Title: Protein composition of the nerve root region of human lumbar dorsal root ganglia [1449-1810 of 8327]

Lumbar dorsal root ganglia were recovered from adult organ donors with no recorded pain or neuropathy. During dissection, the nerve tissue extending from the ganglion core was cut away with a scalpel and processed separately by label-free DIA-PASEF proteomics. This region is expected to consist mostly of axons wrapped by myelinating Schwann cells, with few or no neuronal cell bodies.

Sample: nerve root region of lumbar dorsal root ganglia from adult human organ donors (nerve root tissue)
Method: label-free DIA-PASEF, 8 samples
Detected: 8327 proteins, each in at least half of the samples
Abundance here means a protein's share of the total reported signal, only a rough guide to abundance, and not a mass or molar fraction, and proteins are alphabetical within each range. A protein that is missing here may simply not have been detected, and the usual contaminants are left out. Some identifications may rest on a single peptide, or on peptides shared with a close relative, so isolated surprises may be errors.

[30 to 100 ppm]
gene	protein
AASS	Alpha-aminoadipic semialdehyde synthase, mitochondrial
ABHD12	Lysophosphatidylserine lipase ABHD12
ACADSB	Short/branched chain specific acyl-CoA dehydrogenase, mitochondrial
ACOT13	Acyl-coenzyme A thioesterase 13
ACOT9	Acyl-coenzyme A thioesterase 9, mitochondrial
ACSL3	Fatty acid CoA ligase Acsl3
ACTR1B	Beta-centractin
ACYP2	Acylphosphatase-2
AFAP1L2	Actin filament-associated protein 1-like 2
ALDH1A2	Retinal dehydrogenase 2
ALDH1A3	Retinaldehyde dehydrogenase 3
ALDH3A2	Aldehyde dehydrogenase family 3 member A2
ALDH4A1	Delta-1-pyrroline-5-carboxylate dehydrogenase, mitochondrial
ALDH5A1	Succinate-semialdehyde dehydrogenase, mitochondrial
ALYREF	THO complex subunit 4
ANTXR2	Anthrax toxin receptor 2
AP1M1	AP-1 complex subunit mu-1
APOL2	Apolipoprotein L2
APOO	MICOS complex subunit MIC26
APPL1	DCC-interacting protein 13-alpha
ARF6	ADP-ribosylation factor 6
ARHGAP17	Rho GTPase-activating protein 17
ARL6IP1	ADP-ribosylation factor-like protein 6-interacting protein 1
ATL1	Atlastin-1
ATP5ME	ATP synthase F(0) complex subunit e, mitochondrial
ATP6V1C1	V-type proton ATPase subunit C 1
BAG3	BAG family molecular chaperone regulator 3
BAG6	Large proline-rich protein BAG6
BCLAF1	Bcl-2-associated transcription factor 1
BNC2	Zinc finger protein basonuclin-2
BST1	ADP-ribosyl cyclase/cyclic ADP-ribose hydrolase 2
BUB3	Mitotic checkpoint protein BUB3
BZW1	eIF5-mimic protein 2
C11orf68	UPF0696 protein C11orf68
C1QBP	Complement component 1 Q subcomponent-binding protein, mitochondrial
CAB39L	Calcium-binding protein 39-like
CACYBP	Calcyclin-binding protein
CADM1	Cell adhesion molecule 1
CARHSP1	Calcium-regulated heat-stable protein 1
CBR3	Carbonyl reductase [NADPH] 3
CCDC154	Coiled-coil domain-containing protein 154
CCDC92	Coiled-coil domain-containing protein 92
CDIPT	CDP-diacylglycerol--inositol 3-phosphatidyltransferase
CEPT1	Choline/ethanolaminephosphotransferase 1
CERS2	Ceramide synthase 2
CES1	Liver carboxylesterase 1
CHMP1B	Charged multivesicular body protein 1b
CHMP2A	Charged multivesicular body protein 2a
CIRBP	Cold-inducible RNA-binding protein
CKM	Creatine kinase M-type
CLDN1	Claudin-1
CLEC3B	Tetranectin
CLIC5	Chloride intracellular channel protein 5
CLTB	Clathrin light chain B
CMA1	Chymase
CNN1	Calponin-1
CNRIP1	CB1 cannabinoid receptor-interacting protein 1
CNTNAP1	Contactin-associated protein 1
COL5A2	Collagen alpha-2(V) chain
COPE	Coatomer subunit epsilon
COPS2	COP9 signalosome complex subunit 2
COPS3	COP9 signalosome complex subunit 3
COPS4	COP9 signalosome complex subunit 4
CORO1C	Coronin-1C
COX7A2	Cytochrome c oxidase subunit 7A2, mitochondrial
CPB2	Carboxypeptidase B2
CPLX1	Complexin-1
CPN2	Carboxypeptidase N subunit 2
CRK	Adapter molecule crk
CSDE1	Cold shock domain-containing protein E1
CTBP1	C-terminal-binding protein 1
CTNNAL1	Alpha-catulin
CUL5	Cullin-5
CYC1	Cytochrome c1, heme protein, mitochondrial
CYP1B1	Cytochrome P450 1B1
DBI	Acyl-CoA-binding protein
DCTN3	Dynactin subunit 3
DDX19A	ATP-dependent RNA helicase DDX19A
DDX5	Probable ATP-dependent RNA helicase DDX5
DEK	Protein DEK
DERA	Deoxyribose-phosphate aldolase
DHRS4	Dehydrogenase/reductase SDR family member 4
DHX15	ATP-dependent RNA helicase DHX15
DMTN	Dematin
DNAJA1	DnaJ homolog subfamily A member 1
DNAJB1	DnaJ homolog subfamily B member 1
DNAJB2	DnaJ homolog subfamily B member 2
DNAJC3	DnaJ homolog subfamily C member 3
DNM3	Dynamin-3
DOCK1	Dedicator of cytokinesis protein 1
DPM1	Dolichol-phosphate mannosyltransferase subunit 1
DUT	Deoxyuridine 5'-triphosphate nucleotidohydrolase, mitochondrial
DYNC1LI1	Cytoplasmic dynein 1 light intermediate chain 1
DYSF	Dysferlin
ECM1	Extracellular matrix protein 1
EEA1	Early endosome antigen 1
EFEMP2	EGF-containing fibulin-like extracellular matrix protein 2
EGFL8	Epidermal growth factor-like protein 8
EIF2S2	Eukaryotic translation initiation factor 2 subunit 2
EIF2S3	Eukaryotic translation initiation factor 2 subunit 3
EIF3B	Eukaryotic translation initiation factor 3 subunit B
EIF3D	Eukaryotic translation initiation factor 3 subunit D
EIF3I	Eukaryotic translation initiation factor 3 subunit I
EIF3M	Eukaryotic translation initiation factor 3 subunit M
EIF4A3	Eukaryotic initiation factor 4A-III
EIF4G1	Eukaryotic translation initiation factor 4 gamma 1
EIF5B	Eukaryotic translation initiation factor 5B
ELMO1	Engulfment and cell motility protein 1
ELOB	Elongin-B
EML1	Echinoderm microtubule-associated protein-like 1
EML5	Echinoderm microtubule-associated protein-like 5
ENAH	Protein enabled homolog
ESYT2	Extended synaptotagmin-2
F9	Coagulation factor IX
FAF2	FAS-associated factor 2
FAHD2A	Oxaloacetate tautomerase FAHD2A, mitochondrial
FARSB	Phenylalanine--tRNA ligase beta subunit
FECH	Ferrochelatase, mitochondrial
FGF2	Fibroblast growth factor 2
FKBP10	Peptidyl-prolyl cis-trans isomerase FKBP10
FLNC	Filamin-C
FRMD7	FERM domain-containing protein 7
FRMD8	FERM domain-containing protein 8
GABARAP	Gamma-aminobutyric acid receptor-associated protein
GALM	Galactose mutarotase
GART	Trifunctional purine biosynthetic protein adenosine-3
GBP1	Guanylate-binding protein 1
GCA	Grancalcin
GHITM	Growth hormone-inducible transmembrane protein
GIMAP4	GTPase IMAP family member 4
GLIPR2	Golgi-associated plant pathogenesis-related protein 1
GMPPB	Mannose-1-phosphate guanylyltransferase catalytic subunit beta
GMPR	GMP reductase 1
GMPS	GMP synthase [glutamine-hydrolyzing]
GNAL	Guanine nucleotide-binding protein G(olf) subunit alpha
GOLGA8N	Golgin subfamily A member 8N
GPC6	Glypican-6
GPD1	Glycerol-3-phosphate dehydrogenase [NAD(+)], cytoplasmic
GPS1	COP9 signalosome complex subunit 1
GSPT1	Eukaryotic peptide chain release factor GTP-binding subunit ERF3A
H1-3	Histone H1.3
HAAO	3-hydroxyanthranilate 3,4-dioxygenase
HACD3	Very-long-chain (3R)-3-hydroxyacyl-CoA dehydratase 3
HAPLN1	Hyaluronan and proteoglycan link protein 1
HDGFL3	Hepatoma-derived growth factor-related protein 3
HDLBP	Vigilin
HEXB	Beta-hexosaminidase subunit beta
HGS	Hepatocyte growth factor-regulated tyrosine kinase substrate
HIBCH	3-hydroxyisobutyryl-CoA hydrolase, mitochondrial
HM13	Signal peptide peptidase
HMOX1	Heme oxygenase 1
HNMT	Histamine N-methyltransferase
HPCAL1	Hippocalcin-like protein 1
HSD17B11	Estradiol 17-beta-dehydrogenase 11
HSPH1	Heat shock protein 105 kDa
IARS1	Isoleucine--tRNA ligase, cytoplasmic
IGHV1-18	Immunoglobulin heavy variable 1-18
IGKV1-33	Immunoglobulin kappa variable 1-33
IGKV2-24	Immunoglobulin kappa variable 2-24
IGLV8-61	Immunoglobulin lambda variable 8-61
IPO5	Importin-5
IQGAP2	Ras GTPase-activating-like protein IQGAP2
ITGB2	Integrin beta-2
ITPR3	Inositol 1,4,5-trisphosphate-gated calcium channel ITPR3
IVD	Isovaleryl-CoA dehydrogenase, mitochondrial
JAM2	Junctional adhesion molecule B
JCHAIN	Immunoglobulin J chain
JTB	Protein JTB
KARS1	Lysine--tRNA ligase
KIF1A	Kinesin-like protein KIF1A
KYAT3	Kynurenine--oxoglutarate transaminase 3
L1CAM	Neural cell adhesion molecule L1
L3HYPDH	Trans-3-hydroxy-L-proline dehydratase
LAMTOR1	Ragulator complex protein LAMTOR1
LEMD2	LEM domain-containing protein 2
LLGL1	Lethal(2) giant larvae protein homolog 1
LMCD1	LIM and cysteine-rich domains protein 1
LNPK	Endoplasmic reticulum junction formation protein lunapark
LRPAP1	Alpha-2-macroglobulin receptor-associated protein
LRPPRC	Leucine-rich PPR motif-containing protein, mitochondrial
LRRC57	Leucine-rich repeat-containing protein 57
LRRC59	Leucine-rich repeat-containing protein 59
LSM2	U6 snRNA-associated Sm-like protein LSm2
LSM3	U6 snRNA-associated Sm-like protein LSm3
MAGED1	Melanoma-associated antigen D1
MAGT1	Dolichyl-diphosphooligosaccharide--protein glycosyltransferase subunit MAGT1
MAML1	Mastermind-like protein 1
MAT2A	S-adenosylmethionine synthase isoform type-2
METTL7A	
METTL7B	
MMRN2	Multimerin-2
MOB4	MOB-like protein phocein
MPDU1	Mannose-P-dolichol utilization defect 1 protein
MPP1	55 kDa erythrocyte membrane protein
MPRIP	Myosin phosphatase Rho-interacting protein
MRAS	Ras-related protein M-Ras
MRPS26	Small ribosomal subunit protein mS26
MT-ND4	NADH-ubiquinone oxidoreductase chain 4
MTCH1	Mitochondrial carrier homolog 1
MVD	Diphosphomevalonate decarboxylase
MXRA7	Matrix-remodeling-associated protein 7
MYO18A	
MYOF	Myoferlin
NARS1	Asparagine--tRNA ligase, cytoplasmic
NAXE	NAD(P)H-hydrate epimerase
NCKAP1	Nck-associated protein 1
NCSTN	Nicastrin
NDUFA11	NADH dehydrogenase [ubiquinone] 1 alpha subcomplex subunit 11
NDUFA12	NADH dehydrogenase [ubiquinone] 1 alpha subcomplex subunit 12
NDUFA4	Cytochrome c oxidase subunit NDUFA4
NDUFB11	NADH dehydrogenase [ubiquinone] 1 beta subcomplex subunit 11, mitochondrial
NDUFB3	NADH dehydrogenase [ubiquinone] 1 beta subcomplex subunit 3
NECTIN2	Nectin-2
NFASC	Neurofascin
NFYC	Nuclear transcription factor Y subunit gamma
NHLRC2	NHL repeat-containing protein 2
NRM	Nurim
NSDHL	Sterol-4-alpha-carboxylate 3-dehydrogenase, decarboxylating
NTM	Neurotrimin
NUCB1	Nucleobindin-1
NUCB2	Nucleobindin-2
NUDT3	Diphosphoinositol polyphosphate phosphohydrolase 1
NUDT5	ADP-sugar pyrophosphatase
NUMA1	Nuclear mitotic apparatus protein 1
NUP155	Nuclear pore complex protein Nup155
OAT	Ornithine aminotransferase, mitochondrial
OTOF	Otoferlin
OTUB1	Ubiquitin thioesterase OTUB1
OTUD7B	OTU domain-containing protein 7B
OXSR1	Serine/threonine-protein kinase OSR1
PACSIN2	Protein kinase C and casein kinase substrate in neurons protein 2
PAK2	Serine/threonine-protein kinase PAK 2
PDXP	Chronophin
PEF1	Peflin
PEPD	Xaa-Pro dipeptidase
PGM2L1	Glucose 1,6-bisphosphate synthase
PHGDH	D-3-phosphoglycerate dehydrogenase
PICALM	Phosphatidylinositol-binding clathrin assembly protein
PIN1	Peptidyl-prolyl cis-trans isomerase NIMA-interacting 1
PIP4K2B	Phosphatidylinositol 5-phosphate 4-kinase type-2 beta
PIR	Pirin
PLEKHB1	Pleckstrin homology domain-containing family B member 1
PLEKHO2	Pleckstrin homology domain-containing family O member 2
PLSCR3	Phospholipid scramblase 3
PMVK	Phosphomevalonate kinase
PNP	Purine nucleoside phosphorylase
PPL	Periplakin
PPP1CA	Serine/threonine-protein phosphatase PP1-alpha catalytic subunit
PPP2R2A	Serine/threonine-protein phosphatase 2A 55 kDa regulatory subunit B alpha isoform
PREP	Prolyl endopeptidase
PRKAG1	5'-AMP-activated protein kinase subunit gamma-1
PRPF8	Pre-mRNA-processing-splicing factor 8
PRPS1	Ribose-phosphate pyrophosphokinase 1
PRPSAP2	Phosphoribosyl pyrophosphate synthase-associated protein 2
PSMA2	Proteasome subunit alpha type-2
PSMB7	Proteasome subunit beta type-7
PSMB9	Proteasome subunit beta type-9
PSMD12	26S proteasome non-ATPase regulatory subunit 12
PSMD14	26S proteasome non-ATPase regulatory subunit 14
PSMD2	26S proteasome non-ATPase regulatory subunit 2
PSMD5	26S proteasome non-ATPase regulatory subunit 5
PSMD9	26S proteasome non-ATPase regulatory subunit 9
PSMF1	Proteasome inhibitor PI31 subunit
PTMA	Prothymosin alpha
PTPN11	Tyrosine-protein phosphatase non-receptor type 11
PTPRE	Receptor-type tyrosine-protein phosphatase epsilon
PTX3	Pentraxin-related protein PTX3
QARS1	Glutamine--tRNA ligase
RAB1B	Ras-related protein Rab-1B
RAB21	Ras-related protein Rab-21
RAB23	Ras-related protein Rab-23
RAB32	Ras-related protein Rab-32
RAB33B	Ras-related protein Rab-33B
RAB34	
RAB8A	Ras-related protein Rab-8A
RALY	RNA-binding protein Raly
RBBP9	Serine hydrolase RBBP9
RBM8A	RNA-binding protein 8A
RCC2	Protein RCC2
RDH11	Retinol dehydrogenase 11
RECQL	ATP-dependent DNA helicase Q1
REXO2	Oligoribonuclease, mitochondrial
RFTN1	Raftlin
ROCK1	Rho-associated protein kinase 1
RP2	Protein XRP2
RPL23	Large ribosomal subunit protein uL14
RPL29	Large ribosomal subunit protein eL29
RPL36AL	Ribosomal protein eL42-like
RPL38	Large ribosomal subunit protein eL38
RPLP2	Large ribosomal subunit protein P2
RPS24	Small ribosomal subunit protein eS24
RPS6KA1	Ribosomal protein S6 kinase alpha-1
RRAGA	Ras-related GTP-binding protein A
RRBP1	Ribosome-binding protein 1
SAFB	Scaffold attachment factor B1
SARNP	SAP domain-containing ribonucleoprotein
SCAMP1	Secretory carrier-associated membrane protein 1
SCN7A	Sodium channel protein type 7 subunit alpha
SDC2	Syndecan-2
SEC11A	Signal peptidase complex catalytic subunit SEC11A
SEC23A	Protein transport protein Sec23A
SEC61A1	Protein transport protein Sec61 subunit alpha isoform 1
SERINC5	Serine incorporator 5
SERPINA2	Alpha-1-antitrypsin-related protein
SERPINA4	Kallistatin
SF3A3	Splicing factor 3A subunit 3
SH2D3C	SH2 domain-containing protein 3C
SH3GLB2	Endophilin-B2
SLC25A12	Electrogenic aspartate/glutamate antiporter SLC25A12, mitochondrial
SLC25A20	Mitochondrial carnitine/acylcarnitine carrier protein
SLC3A2	Amino acid transporter heavy chain SLC3A2
SLC9A3R1	
SMCHD1	Structural maintenance of chromosomes flexible hinge domain-containing protein 1
SNX6	Sorting nexin-6
SPCS3	Signal peptidase complex subunit 3
SPTLC2	Serine palmitoyltransferase 2
SRSF9	Serine/arginine-rich splicing factor 9
SSR3	Translocon-associated protein subunit gamma
SSRP1	FACT complex subunit SSRP1
STAT3	Signal transducer and activator of transcription 3
STING1	Stimulator of interferon genes protein
STUB1	E3 ubiquitin-protein ligase CHIP
SUSD2	Sushi domain-containing protein 2
TACSTD2	Tumor-associated calcium signal transducer 2
TAPBP	Tapasin
TARDBP	TAR DNA-binding protein 43
TARS1	Threonine--tRNA ligase 1, cytoplasmic
TFRC	Transferrin receptor protein 1
TIMP1	Metalloproteinase inhibitor 1
TIPRL	TIP41-like protein
TJP2	Tight junction protein 2
TMBIM1	Protein lifeguard 3
TMED2	Transmembrane emp24 domain-containing protein 2
TMX3	Protein disulfide-isomerase TMX3
TNPO1	Transportin-1
TOMM70	Mitochondrial import receptor subunit TOM70
TOR1AIP1	Torsin-1A-interacting protein 1
TP53I3	Quinone oxidoreductase PIG3
TRA2B	Transformer-2 protein homolog beta
TRIM2	Tripartite motif-containing protein 2
TXNDC17	Thioredoxin domain-containing protein 17
TYMP	Thymidine phosphorylase
UBE2I	SUMO-conjugating enzyme UBC9
UBXN1	UBX domain-containing protein 1
UFC1	Ubiquitin-fold modifier-conjugating enzyme 1
UQCRB	Cytochrome b-c1 complex subunit 7
UQCRQ	Cytochrome b-c1 complex subunit 8
USP6NL	USP6 N-terminal-like protein
USP9X	Ubiquitin carboxyl-terminal hydrolase 9X
VAMP1	Vesicle-associated membrane protein 1
VAMP2	Vesicle-associated membrane protein 2
VARS1	Valine--tRNA ligase
VCAN	Versican core protein
VTA1	Vacuolar protein sorting-associated protein VTA1 homolog
VWF	von Willebrand factor
WASF2	Actin-binding protein WASF2
WDR17	WD repeat-containing protein 17
XPNPEP1	Xaa-Pro aminopeptidase 1
XPO1	Exportin-1
XPOT	Exportin-T
YBX1	Y-box-binding protein 1
YES1	Tyrosine-protein kinase Yes